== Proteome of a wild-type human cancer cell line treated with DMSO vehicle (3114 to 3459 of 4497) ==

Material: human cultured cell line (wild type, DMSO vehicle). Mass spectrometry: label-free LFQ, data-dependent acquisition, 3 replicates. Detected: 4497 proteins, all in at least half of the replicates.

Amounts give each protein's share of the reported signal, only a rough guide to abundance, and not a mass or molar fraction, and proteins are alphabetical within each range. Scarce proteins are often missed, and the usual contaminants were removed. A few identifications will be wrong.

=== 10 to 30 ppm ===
gene,accession,protein
AARS2,Q5JTZ9,"Alanine--tRNA ligase, mitochondrial"
ABI1,Q8IZP0,Abl interactor 1
ACSS3,Q9H6R3,"Acyl-CoA synthetase short-chain family member 3, mitochondrial"
ACTR10,Q9NZ32,Actin-related protein 10
ACTR1B,P42025,Beta-centractin
AGO2,Q9UKV8,Protein argonaute-2
AIFM2,Q9BRQ8,Ferroptosis suppressor protein 1
AKAP9,Q99996,A-kinase anchor protein 9
ANAPC2,Q9UJX6,Anaphase-promoting complex subunit 2
AP4B1,Q9Y6B7,AP-4 complex subunit beta-1
ARNT,P27540,Aryl hydrocarbon receptor nuclear translocator
ARRB1,P49407,Beta-arrestin-1
ATG4B,Q9Y4P1,Cysteine protease ATG4B
AUP1,Q9Y679,Lipid droplet-regulating VLDL assembly factor AUP1
BCAS1,O75363,Breast carcinoma-amplified sequence 1
BOD1,Q96IK1,Biorientation of chromosomes in cell division protein 1
BROX,Q5VW32,BRO1 domain-containing protein BROX
BUD23,O43709,18S rRNA (guanine-N(7))-methyltransferase
C8orf82,Q6P1X6,UPF0598 protein C8orf82
CAMSAP3,Q9P1Y5,Calmodulin-regulated spectrin-associated protein 3
CCDC51,Q96ER9,Mitochondrial potassium channel
CCNH,P51946,Cyclin-H
CD276,Q5ZPR3,CD276 antigen
CDC40,O60508,Pre-mRNA-processing factor 17
CDC42SE2,Q9NRR3,CDC42 small effector protein 2
CDCA2,Q69YH5,Cell division cycle-associated protein 2
CDK5RAP3,Q96JB5,CDK5 regulatory subunit-associated protein 3
CENPB,P07199,Major centromere autoantigen B
CEP43,O95684,Centrosomal protein 43
CGGBP1,Q9UFW8,CGG triplet repeat-binding protein 1
CLCC1,Q96S66,Chloride channel CLIC-like protein 1
CLPTM1L,Q96KA5,Lipid scramblase CLPTM1L
CLU,P10909,Clusterin
COA4,Q9NYJ1,"Cytochrome c oxidase assembly factor 4 homolog, mitochondrial"
COA7,Q96BR5,Cytochrome c oxidase assembly factor 7
COMMD4,Q9H0A8,COMM domain-containing protein 4
COX15,Q7KZN9,Heme A synthase COX15
DAXX,Q9UER7,Death domain-associated protein 6
DBT,P11182,"Lipoamide acyltransferase component of branched-chain alpha-keto acid dehydrogenase complex, mitochondrial"
DDX51,Q8N8A6,ATP-dependent RNA helicase DDX51
DDX55,Q8NHQ9,ATP-dependent RNA helicase DDX55
DPP9,Q86TI2,Dipeptidyl peptidase 9
DPY30,Q9C005,Protein dpy-30 homolog
EHMT1,Q9H9B1,Histone-lysine N-methyltransferase EHMT1
EHMT2,Q96KQ7,Histone-lysine N-methyltransferase EHMT2
EIF1AD,Q8N9N8,Probable RNA-binding protein EIF1AD
ELMO3,Q96BJ8,Engulfment and cell motility protein 3
ELOVL1,Q9BW60,Very long chain fatty acid elongase 1
EPB41L1,Q9H4G0,Band 4.1-like protein 1
EPS15,P42566,Epidermal growth factor receptor substrate 15
ERG28,Q9UKR5,Ergosterol biosynthetic protein 28 homolog
ETFDH,Q16134,"Electron transfer flavoprotein-ubiquinone oxidoreductase, mitochondrial"
EXOC3,O60645,Exocyst complex component 3
FAM107B,Q9H098,Protein FAM107B
FAM114A2,Q9NRY5,Protein FAM114A2
FHOD1,Q9Y613,FH1/FH2 domain-containing protein 1
FMR1,Q06787,Fragile X messenger ribonucleoprotein 1
FUNDC2,Q9BWH2,FUN14 domain-containing protein 2
FXN,Q16595,"Frataxin, mitochondrial"
GDAP1,Q8TB36,Ganglioside-induced differentiation-associated protein 1
GINS1,Q14691,DNA replication complex GINS protein PSF1
GOLGA5,Q8TBA6,Golgin subfamily A member 5
GOLPH3,Q9H4A6,Golgi phosphoprotein 3
GPALPP1,Q8IXQ4,GPALPP motifs-containing protein 1
GPATCH4,Q5T3I0,G patch domain-containing protein 4
GPHN,Q9NQX3,Gephyrin
GPN1,Q9HCN4,GPN-loop GTPase 1
GPX8,Q8TED1,Probable glutathione peroxidase 8
GSTZ1,O43708,Maleylacetoacetate isomerase
GTPBP10,A4D1E9,GTP-binding protein 10
H3-3A,P84243,Histone H3.3
HOOK1,Q9UJC3,Protein Hook homolog 1
HSCB,Q8IWL3,Iron-sulfur cluster co-chaperone protein HscB
IFT25,Q9Y547,Intraflagellar transport protein 25 homolog
INTS4,Q96HW7,Integrator complex subunit 4
IQGAP3,Q86VI3,Ras GTPase-activating-like protein IQGAP3
IRGQ,Q8WZA9,Immunity-related GTPase family Q protein
ITCH,Q96J02,E3 ubiquitin-protein ligase Itchy homolog
KAT7,O95251,Histone acetyltransferase KAT7
KDSR,Q06136,3-ketodihydrosphingosine reductase
KIF20A,O95235,Kinesin-like protein KIF20A
KIF22,Q14807,Kinesin-like protein KIF22
LLGL2,Q6P1M3,LLGL scribble cell polarity complex component 2
LMAN2L,Q9H0V9,VIP36-like protein
LSM14B,Q9BX40,Protein LSM14 homolog B
LYPLAL1,Q5VWZ2,Lysophospholipase-like protein 1
MACF1,Q9UPN3,"Microtubule-actin cross-linking factor 1, isoforms 1/2/3/4/5"
MAP7,Q14244,Ensconsin
MED20,Q9H944,Mediator of RNA polymerase II transcription subunit 20
MFN2,O95140,Mitofusin-2
MICOS13,Q5XKP0,MICOS complex subunit MIC13
MICU2,Q8IYU8,"Calcium uptake protein 2, mitochondrial"
MMUT,P22033,"Methylmalonyl-CoA mutase, mitochondrial"
MON2,Q7Z3U7,Protein MON2 homolog
MPHOSPH6,Q99547,M-phase phosphoprotein 6
MPI,P34949,Mannose-6-phosphate isomerase
MPP7,Q5T2T1,MAGUK p55 subfamily member 7
MRPL18,Q9H0U6,Large ribosomal subunit protein uL18m
MRPS21,P82921,Small ribosomal subunit protein bS21m
MRPS33,Q9Y291,Small ribosomal subunit protein mS33
MTA3,Q9BTC8,Metastasis-associated protein MTA3
MYD88,Q99836,Myeloid differentiation primary response protein MyD88
NARS2,Q96I59,Asparaginyl-tRNA synthetase
NCEH1,Q6PIU2,Neutral cholesterol ester hydrolase 1
NCOA3,Q9Y6Q9,Nuclear receptor coactivator 3
NDRG1,Q92597,Protein NDRG1
NDUFA7,O95182,NADH dehydrogenase [ubiquinone] 1 alpha subcomplex subunit 7
NDUFB1,O75438,NADH dehydrogenase [ubiquinone] 1 beta subcomplex subunit 1
NDUFV3,P56181,"NADH dehydrogenase [ubiquinone] flavoprotein 3, mitochondrial"
NFATC2IP,Q8NCF5,NFATC2-interacting protein
NFYA,P23511,Nuclear transcription factor Y subunit alpha
NPC1,O15118,NPC intracellular cholesterol transporter 1
NTHL1,P78549,Endonuclease III-like protein 1
OCIAD2,Q56VL3,OCIA domain-containing protein 2
ODR4,Q5SWX8,Protein odr-4 homolog
OGFOD1,Q8N543,Prolyl 3-hydroxylase OGFOD1
ORC2,Q13416,Origin recognition complex subunit 2
OSBPL11,Q9BXB4,Oxysterol-binding protein-related protein 11
PACS1,Q6VY07,Phosphofurin acidic cluster sorting protein 1
PARD3,Q8TEW0,Partitioning defective 3 homolog
PBXIP1,Q96AQ6,Pre-B-cell leukemia transcription factor-interacting protein 1
PDE6D,O43924,"Retinal rod rhodopsin-sensitive cGMP 3',5'-cyclic phosphodiesterase subunit delta"
PEX19,P40855,Peroxisomal biogenesis factor 19
PEX3,P56589,Peroxisomal biogenesis factor 3
PIGK,Q92643,GPI-anchor transamidase
PIGS,Q96S52,GPI-anchor transamidase component PIGS
PIK3R4,Q99570,Phosphoinositide 3-kinase regulatory subunit 4
PLEKHF2,Q9H8W4,Pleckstrin homology domain-containing family F member 2
POLA1,P09884,DNA polymerase alpha catalytic subunit
POLE4,Q9NR33,DNA polymerase epsilon subunit 4
POLR3A,O14802,DNA-directed RNA polymerase III subunit RPC1
POLR3B,Q9NW08,DNA-directed RNA polymerase III subunit RPC2
PRCC,Q92733,Proline-rich protein PRCC
PREB,Q9HCU5,Guanine nucleotide-exchange factor SEC12
PRKAA1,Q13131,5'-AMP-activated protein kinase catalytic subunit alpha-1
PRKAB1,Q9Y478,5'-AMP-activated protein kinase subunit beta-1
PRKAR2A,P13861,cAMP-dependent protein kinase type II-alpha regulatory subunit
PRMT6,Q96LA8,Protein arginine N-methyltransferase 6
PTGR1,Q14914,Prostaglandin reductase 1
PUDP,Q08623,Pseudouridine-5'-phosphatase
RAB22A,Q9UL26,Ras-related protein Rab-22A
RAB3A,P20336,Ras-related protein Rab-3A
RABGEF1,Q9UJ41,Rab5 GDP/GTP exchange factor
RABL3,Q5HYI8,Rab-like protein 3
RALB,P11234,Ras-related protein Ral-B
RAP2B/RAP2A,P61225,Ras-related protein Rap-2b
RBM12B,Q8IXT5,RNA-binding protein 12B
RBM19,Q9Y4C8,Probable RNA-binding protein 19
RBM26,Q5T8P6,RNA-binding protein 26
RBM34,P42696,RNA-binding protein 34
RBM47,A0AV96,RNA-binding protein 47
REEP6,Q96HR9,Receptor expression-enhancing protein 6
REXO2,Q9Y3B8,"Oligoribonuclease, mitochondrial"
RIPK1,Q13546,Receptor-interacting serine/threonine-protein kinase 1
RLIG1,Q8N999,RNA ligase 1
RMND1,Q9NWS8,Required for meiotic nuclear division protein 1 homolog
RNASEH2C,Q8TDP1,Ribonuclease H2 subunit C
RNF126,Q9BV68,E3 ubiquitin-protein ligase RNF126
RNF213,Q63HN8,E3 ubiquitin-protein ligase RNF213
RPRD1A,Q96P16,Regulation of nuclear pre-mRNA domain-containing protein 1A
RSRC2,Q7L4I2,Arginine/serine-rich coiled-coil protein 2
RTF1,Q92541,RNA polymerase-associated protein RTF1 homolog
SAAL1,Q96ER3,Protein SAAL1
SAMD1,Q6SPF0,Sterile alpha motif domain-containing protein 1
SCAF8,Q9UPN6,SR-related and CTD-associated factor 8
SCAMP4,Q969E2,Secretory carrier-associated membrane protein 4
SDE2,Q6IQ49,Splicing regulator SDE2
SEL1L,Q9UBV2,Protein sel-1 homolog 1
SFSWAP,Q12872,"Splicing factor, suppressor of white-apricot homolog"
SH3BGRL,O75368,Adapter SH3BGRL
SLC16A1,P53985,Monocarboxylate transporter 1
SLC35A4,L0R6Q1,SLC35A4 upstream open reading frame protein
SLC39A7,Q92504,Zinc transporter SLC39A7
SLX9,Q9NSI2,Ribosome biogenesis protein SLX9 homolog
SMAP1,Q8IYB5,Stromal membrane-associated protein 1
SMG8,Q8ND04,Nonsense-mediated mRNA decay factor SMG8
SNAPIN,O95295,SNARE-associated protein Snapin
SPAG5,Q96R06,Sperm-associated antigen 5
SPAST,Q9UBP0,Spastin
SPG21,Q9NZD8,Maspardin
STAG1,Q8WVM7,Cohesin subunit SA-1
STK3,Q13188,Serine/threonine-protein kinase 3
TAOK3,Q9H2K8,Serine/threonine-protein kinase TAO3
TASOR,Q9UK61,Protein TASOR
TBC1D10B,Q4KMP7,TBC1 domain family member 10B
TDRKH,Q9Y2W6,Tudor and KH domain-containing protein
TFAP2D,Q7Z6R9,Transcription factor AP-2-delta
TIMM29,Q9BSF4,Mitochondrial import inner membrane translocase subunit Tim29
TIMMDC1,Q9NPL8,"Complex I assembly factor TIMMDC1, mitochondrial"
TMEM126A,Q9H061,Transmembrane protein 126A
TMEM87A,Q8NBN3,Transmembrane protein 87A
TMF1,P82094,TATA element modulatory factor
TOM1L1,O75674,TOM1-like protein 1
TONSL,Q96HA7,Tonsoku-like protein
TOR1A,O14656,Torsin-1A
TOX4,O94842,TOX high mobility group box family member 4
TRIM26,Q12899,Tripartite motif-containing protein 26
TRUB1,Q8WWH5,Pseudouridylate synthase TRUB1
TSPAN13,O95857,Tetraspanin-13
TTC27,Q6P3X3,Tetratricopeptide repeat protein 27
TTC9C,Q8N5M4,Tetratricopeptide repeat protein 9C
TTI1,O43156,TELO2-interacting protein 1 homolog
TXNIP,Q9H3M7,Thioredoxin-interacting protein
TXNL4A,P83876,Thioredoxin-like protein 4A
UBE2G1,P62253,Ubiquitin-conjugating enzyme E2 G1
UPF2,Q9HAU5,Regulator of nonsense transcripts 2
UQCC2,Q9BRT2,Ubiquinol-cytochrome c reductase complex assembly factor 2
URB2,Q14146,Unhealthy ribosome biogenesis protein 2 homolog
VIRMA,Q69YN4,Protein virilizer homolog
VPS25,Q9BRG1,Vacuolar protein-sorting-associated protein 25
VPS33A,Q96AX1,Vacuolar protein sorting-associated protein 33A
VWA8,A3KMH1,von Willebrand factor A domain-containing protein 8
WASF2,Q9Y6W5,Actin-binding protein WASF2
WDR26,Q9H7D7,WD repeat-containing protein 26
XPO4,Q9C0E2,Exportin-4
YIPF4,Q9BSR8,Protein YIPF4
ZGPAT,Q8N5A5,Zinc finger CCCH-type with G patch domain-containing protein
ZNF185,O15231,Zinc finger protein 185
ZNF384,Q8TF68,Zinc finger protein 384

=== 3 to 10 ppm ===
gene,protein id,name
ABCA3,Q99758,Phospholipid-transporting ATPase ABCA3
AGA,P20933,N(4)-(beta-N-acetylglucosaminyl)-L-asparaginase
ALG13,Q9NP73,UDP-N-acetylglucosamine transferase subunit ALG13
ANAPC1,Q9H1A4,Anaphase-promoting complex subunit 1
ANKHD1,Q8IWZ3,Ankyrin repeat and KH domain-containing protein 1
ANKRD39,Q53RE8,Ankyrin repeat domain-containing protein 39
AP4E1,Q9UPM8,AP-4 complex subunit epsilon-1
ARAP1,Q96P48,"Arf-GAP with Rho-GAP domain, ANK repeat and PH domain-containing protein 1"
ARFGEF2,Q9Y6D5,Brefeldin A-inhibited guanine nucleotide-exchange protein 2
ARHGAP12,Q8IWW6,Rho GTPase-activating protein 12
ARMH3,Q5T2E6,Armadillo-like helical domain-containing protein 3
ASCC3,Q8N3C0,Activating signal cointegrator 1 complex subunit 3
BLOC1S2,Q6QNY1,Biogenesis of lysosome-related organelles complex 1 subunit 2
BOLA3,Q53S33,BolA-like protein 3
CBX8,Q9HC52,Chromobox protein homolog 8
CCDC12,Q8WUD4,Coiled-coil domain-containing protein 12
CFAP298,P57076,Cilia- and flagella-associated protein 298
CHID1,Q9BWS9,Chitinase domain-containing protein 1
CIAO2A,Q9H5X1,Cytosolic iron-sulfur assembly component 2A
CIP2A,Q8TCG1,Protein CIP2A
CKS1B,P61024,Cyclin-dependent kinases regulatory subunit 1
CMC1,Q7Z7K0,COX assembly mitochondrial protein homolog
CNOT10,Q9H9A5,CCR4-NOT transcription complex subunit 10
CNOT11,Q9UKZ1,CCR4-NOT transcription complex subunit 11
COQ9,O75208,"Ubiquinone biosynthesis protein COQ9, mitochondrial"
CREB1,P16220,Cyclic AMP-responsive element-binding protein 1
DCK,P27707,Deoxycytidine kinase
EEF1AKMT4,P0DPD7,EEF1A lysine methyltransferase 4
EXOC7,Q9UPT5,Exocyst complex component 7
FAM234A,Q9H0X4,Protein FAM234A
FAM241B,Q96D05,Protein FAM241B
FOXRED1,Q96CU9,FAD-dependent oxidoreductase domain-containing protein 1
FRMD8,Q9BZ67,FERM domain-containing protein 8
GEMIN2,O14893,Gem-associated protein 2
GPN3,Q9UHW5,GPN-loop GTPase 3
GTF2B,Q00403,Transcription initiation factor IIB
HID1,Q8IV36,Protein HID1
HSF1,Q00613,Heat shock factor protein 1
IGSF3,O75054,Immunoglobulin superfamily member 3
INTS11,Q5TA45,Integrator complex subunit 11
INTS13,Q9NVM9,Integrator complex subunit 13
INTS2,Q9H0H0,Integrator complex subunit 2
IRF2BPL,Q9H1B7,Probable E3 ubiquitin-protein ligase IRF2BPL
KIF21A,Q7Z4S6,Kinesin-like protein KIF21A
LAGE3,Q14657,EKC/KEOPS complex subunit LAGE3
LRCH3,Q96II8,DISP complex protein LRCH3
LZIC,Q8WZA0,Protein LZIC
MAP3K4,Q9Y6R4,Mitogen-activated protein kinase kinase kinase 4
MAPK13,O15264,Mitogen-activated protein kinase 13
MAPKAPK2,P49137,MAP kinase-activated protein kinase 2
MAPT,P10636,Microtubule-associated protein tau
MCFD2,Q8NI22,Multiple coagulation factor deficiency protein 2
MCRIP2,Q9BUT9,MAPK regulated corepressor interacting protein 2
ME2,P23368,"NAD-dependent malic enzyme, mitochondrial"
MED24,O75448,Mediator of RNA polymerase II transcription subunit 24
MEN1,O00255,Menin
MGME1,Q9BQP7,Mitochondrial genome maintenance exonuclease 1
MPC2,O95563,Mitochondrial pyruvate carrier 2
MRPL34,Q9BQ48,Large ribosomal subunit protein bL34m
MRPL55,Q7Z7F7,Large ribosomal subunit protein mL55
MTHFS,P49914,5-formyltetrahydrofolate cyclo-ligase
MYLK,Q15746,"Myosin light chain kinase, smooth muscle"
NAB2,Q15742,NGFI-A-binding protein 2
NDUFAF3,Q9BU61,NADH dehydrogenase [ubiquinone] 1 alpha subcomplex assembly factor 3
NOM1,Q5C9Z4,Nucleolar MIF4G domain-containing protein 1
NSMCE3,Q96MG7,Non-structural maintenance of chromosomes element 3 homolog
NSUN4,Q96CB9,5-cytosine rRNA methyltransferase NSUN4
NUDT9,Q9BW91,"ADP-ribose pyrophosphatase, mitochondrial"
ORC4,O43929,Origin recognition complex subunit 4
OXR1,Q8N573,Oxidation resistance protein 1
OXSM,Q9NWU1,"3-oxoacyl-[acyl-carrier-protein] synthase, mitochondrial"
PAK1IP1,Q9NWT1,p21-activated protein kinase-interacting protein 1
PARVA,Q9NVD7,Alpha-parvin
PHIP,Q8WWQ0,PH-interacting protein
PIGU,Q9H490,GPI-anchor transamidase component PIGU
PIP5K1A,Q99755,Phosphatidylinositol 4-phosphate 5-kinase type-1 alpha
POLE,Q07864,DNA polymerase epsilon catalytic subunit A
POLR3D,P05423,DNA-directed RNA polymerase III subunit RPC4
POM121C/POM121,A8CG34,Nuclear envelope pore membrane protein POM 121C
PPP1R9B,Q96SB3,Neurabin-2
PSME4,Q14997,Proteasome activator complex subunit 4
PSMG3,Q9BT73,Proteasome assembly chaperone 3
PTK7,Q13308,Inactive tyrosine-protein kinase 7
PUM2,Q8TB72,Pumilio homolog 2
RABGGTA,Q92696,Geranylgeranyl transferase type-2 subunit alpha
RAF1,P04049,RAF proto-oncogene serine/threonine-protein kinase
RALGAPB,Q86X10,Ral GTPase-activating protein subunit beta
RANBP9,Q96S59,Ran-binding protein 9
RASA1,P20936,Ras GTPase-activating protein 1
RHOB,P62745,Rho-related GTP-binding protein RhoB
RIMOC1,A6NDU8,RAB7A-interacting MON1-CCZ1 complex subunit 1
RNASET2,O00584,Ribonuclease T2
RTCA,O00442,RNA 3'-terminal phosphate cyclase
RXRA,P19793,Retinoic acid receptor RXR-alpha
SMG7,Q92540,Nonsense-mediated mRNA decay factor SMG7
SMIM12,Q96EX1,Small integral membrane protein 12
SNAP29,O95721,Synaptosomal-associated protein 29
SNX17,Q15036,Sorting nexin-17
SP3,Q02447,Transcription factor Sp3
SRBD1,Q8N5C6,S1 RNA-binding domain-containing protein 1
SRGAP2,O75044,SLIT-ROBO Rho GTPase-activating protein 2
SUGP1,Q8IWZ8,SURP and G-patch domain-containing protein 1
SWAP70,Q9UH65,Switch-associated protein 70
SYNJ2BP,P57105,Synaptojanin-2-binding protein
TACC3,Q9Y6A5,Transforming acidic coiled-coil-containing protein 3
TAPBP,O15533,Tapasin
TBCC,Q15814,Tubulin-specific chaperone C
TES,Q9UGI8,Testin
TMEM11,P17152,"Transmembrane protein 11, mitochondrial"
TMEM9,Q9P0T7,Proton-transporting V-type ATPase complex assembly regulator TMEM9
TP53RK,Q96S44,EKC/KEOPS complex subunit TP53RK
TRAFD1,O14545,TRAF-type zinc finger domain-containing protein 1
UBE3C,Q15386,Ubiquitin-protein ligase E3C
UNC119B,A6NIH7,Protein unc-119 homolog B
UPF3B,Q9BZI7,Regulator of nonsense transcripts 3B
UQCC1,Q9NVA1,Ubiquinol-cytochrome c reductase complex assembly factor 1
UQCR11,O14957,Cytochrome b-c1 complex subunit 10
USP13,Q92995,Ubiquitin carboxyl-terminal hydrolase 13
VAMP7,P51809,Vesicle-associated membrane protein 7
VPS33B,Q9H267,Vacuolar protein sorting-associated protein 33B
WASH3P/WASH2P/WASHC1/…,C4AMC7,Putative WAS protein family homolog 3
ZBTB7A,O95365,Zinc finger and BTB domain-containing protein 7A
ZC3HC1,Q86WB0,Zinc finger C3HC-type protein 1
ZCCHC8,Q6NZY4,Zinc finger CCHC domain-containing protein 8
ZMAT2,Q96NC0,Zinc finger matrin-type protein 2
ZNF706,Q9Y5V0,Zinc finger protein 706
ZWILCH,Q9H900,Protein zwilch homolog